# T01D1.4 Probable inactive acireductone dioxygenase 1, Caenorhabditis elegans

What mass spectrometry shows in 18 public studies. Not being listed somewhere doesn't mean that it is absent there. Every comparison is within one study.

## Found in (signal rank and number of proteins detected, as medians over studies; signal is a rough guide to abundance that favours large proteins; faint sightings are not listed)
L4 larva	no. 1300 of 6000 (1 study)
young adult	no. 1900 of 5400 (1 study)
gravid adult	no. 1600 of 3400 (1 study)
whole animal	no. 2000 of 5000 (3 studies, 1700 to 2300)
dauer larva	no. 1600 of 3100 (1 study)
whole organism	no. 2200 of 4800 (4 studies, 1600 to 2900)
whole body	no. 2400 of 5200 (6 studies, 1600 to 3200)
larva	no. 2200 of 3300 (1 study)

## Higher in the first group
cisplatin (300 ug/ml, 6 h) vs untreated — 1-day-old adult Caenorhabditis elegans wild-type worms — 1.4x (n=4)
cisplatin (300 ug/ml, 6 h) vs untreated, in sek-1 mutants — 1-day-old adult Caenorhabditis elegans sek-1 mutant worms — 1.3x (n=4)

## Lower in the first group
day 6 vs day 0, wild type — insoluble protein aggregates from Caenorhabditis elegans — 2x (n=3)
ncl-1 RNAi vs control RNAi at adult day 12 — whole adult Caenorhabditis elegans worms fed E. coli HT115 — 1.5x (n=5)
adult day 12 vs adult day 2, both control RNAi — whole adult Caenorhabditis elegans worms fed E. coli HT115 — 2.1x (n=5)

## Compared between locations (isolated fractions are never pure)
gonad vs intestine, tissue pooled from five worms — Caenorhabditis elegans — 3.5x higher (n=4)